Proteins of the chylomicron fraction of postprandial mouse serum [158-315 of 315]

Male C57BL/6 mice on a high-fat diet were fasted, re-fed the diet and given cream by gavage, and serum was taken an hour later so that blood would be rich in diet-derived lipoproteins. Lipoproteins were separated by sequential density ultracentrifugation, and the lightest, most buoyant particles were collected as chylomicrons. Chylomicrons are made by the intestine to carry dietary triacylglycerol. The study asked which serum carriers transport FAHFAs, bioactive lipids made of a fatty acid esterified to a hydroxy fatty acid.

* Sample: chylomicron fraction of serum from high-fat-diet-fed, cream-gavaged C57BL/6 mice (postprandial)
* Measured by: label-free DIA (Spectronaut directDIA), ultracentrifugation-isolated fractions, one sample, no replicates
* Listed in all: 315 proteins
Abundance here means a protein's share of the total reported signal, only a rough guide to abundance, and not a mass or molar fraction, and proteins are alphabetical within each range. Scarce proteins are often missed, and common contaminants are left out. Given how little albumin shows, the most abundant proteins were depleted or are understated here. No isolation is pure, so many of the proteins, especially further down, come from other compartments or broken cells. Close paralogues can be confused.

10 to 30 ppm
* Apobr
* Serping1
* Spink1

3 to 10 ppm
* Adgre4
* AI182371
* Alox12
* Angptl8
* Antxr2
* Arf5
* Arl8b
* Arsg
* Aspn
* Basp1
* Bsg
* C6
* C8a
* C8g
* Cat
* Cd36
* Cdh1
* Ces1b
* Ces2e
* Cfhr1
* Cxcl5
* Eef1a1
* Epb41l2
* F13b
* Fgb
* Fgg
* Fn1
* Gapdh
* Gnb1
* Gsdma
* Guca2b
* H2-Q4
* H6pd
* Hal
* Hbb-b2
* Htatip2
* Igfals
* Ighv1-11
* Ighv1-47
* Ighv1-5
* Ighv1-85
* Ighv10-1
* Ighv12-3
* Ighv2-6
* Ighv5-16
* Ighv5-9-1
* Ighv8-12
* Ighv8-8
* Igkv1-135
* Igkv12-38
* Igkv12-46
* Igkv13-84
* Igkv14-111
* Igkv2-137
* Igkv3-7
* Ihh
* Itga2b
* Krt19
* Lipc
* Lman2
* Lyz1
* Masp2
* Mbl1
* Mfge8
* Ig kappa chain V-III region PC 7210 (P01668)
* P4hb
* Park7
* Pigr
* Pkm
* Pof1b
* Pon3
* Ppib
* Prdx2
* Prkcsh
* Prss3b
* Rab1a
* Rab35
* Rhoa
* Rhog
* Rnase4
* Sell
* Slc3a2
* Slc4a1
* Sncg
* Steap3
* Stom
* Tm2d3
* Tpm2
* Tpm3
* Tubb4b
* Ugt2b17
* Vcam1
* Vim
* Vps13a
* Ywhaq

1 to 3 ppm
* Ahcy
* Ahnak
* Arf4
* Arl1
* Blmh
* C8b
* Calm1/Calm2/Calm3
* Cavin1
* Cd59a
* Ces2c
* Ckm
* Cpne3
* Cyb5r3
* Eef2
* Ehd2
* Eif4a2/Eif4a1
* Gnb2
* Icam1
* Ighv1-77
* Ighv5-4
* Ighv8-5
* Ighv9-1
* Ighv9-3
* Igkv4-63
* Igkv6-13
* Itgb3
* Lamp1
* Lamp2
* Ldha
* Lect2
* Man1a1
* Me1
* Mettl9
* Mttp
* Myh1
* Olfm1
* Ig kappa chain V-VI region XRPC 44 (P01675)
* Pcp4
* Pkp1
* Prxl2a
* Psma4
* Rab27b
* Rab8a
* Ralb
* Rarres2
* Serpine2
* Tpp2
* Tuba1b/Tuba1a/Tuba1c
* Ywhaz

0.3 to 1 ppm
* Anxa1
* F13a1
* Hsp90ab1
* Hspe1
* Ide
* Ighv1-15
* Ighv3-6
* Ighv7-4
* Pdia3
* Psma1
* Sfn